## Saccharomyces cerevisiae CDC9, DNA ligase 1

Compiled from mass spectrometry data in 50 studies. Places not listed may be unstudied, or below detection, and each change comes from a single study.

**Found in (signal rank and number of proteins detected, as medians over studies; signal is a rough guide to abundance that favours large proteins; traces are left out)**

• cultured cells; no. 1800 of 3700 (43 studies, middle half 1400 to 2100)

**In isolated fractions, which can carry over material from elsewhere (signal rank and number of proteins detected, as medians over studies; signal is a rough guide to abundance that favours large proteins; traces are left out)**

• cultured cells, carbonate-washed membranes; no. 730 of 2900 (1 study)
• cultured cells, crude membranes; no. 940 of 3500 (1 study)

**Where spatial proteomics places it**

• nucleus; yeast cells

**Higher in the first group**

• Zeocin vs untreated, in wild-type cells — chromatin fraction of alpha-factor G1-arrested Saccharomyces cerevisiae cells — 1.4-fold (n=3)

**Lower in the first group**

• heat stress 37 °C for 30 min vs 25 °C, both with bortezomib — Saccharomyces cerevisiae cells in culture, treated with bortezomib — 1.6-fold (n=3)
• prior heat shock vs no heat shock, 1 h glucose starvation — haploid Saccharomyces cerevisiae cells grown in SCD medium — 1.5-fold (n=4)
• prior heat shock vs no heat shock, 20 h glucose starvation — haploid Saccharomyces cerevisiae cells grown in SCD medium — 1.5-fold (n=4)

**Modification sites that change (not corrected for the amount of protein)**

• S123 phosphorylation (P04819): nitrogen starvation vs exponential growth, wild type — Saccharomyces cerevisiae wild-type cells grown in synthetic dextrose complete medium — 3.9-fold lower (n=6)
• S58 phosphorylation (P04819): nitrogen starvation vs exponential growth, wild type — Saccharomyces cerevisiae wild-type cells grown in synthetic dextrose complete medium — 1.7-fold lower (n=6)
• S58 phosphorylation (P04819): starvation vs exponential growth — Saccharomyces cerevisiae BY4741 cells — 23-fold lower (n=2)
• S75 phosphorylation (P04819): 8 days of starvation vs exponential growth, both untreated — Saccharomyces cerevisiae cells grown in SD medium — 4.8-fold lower (n=3)
• S75 phosphorylation (P04819): starvation vs exponential growth — Saccharomyces cerevisiae BY4741 cells — 3.7-fold lower (n=2)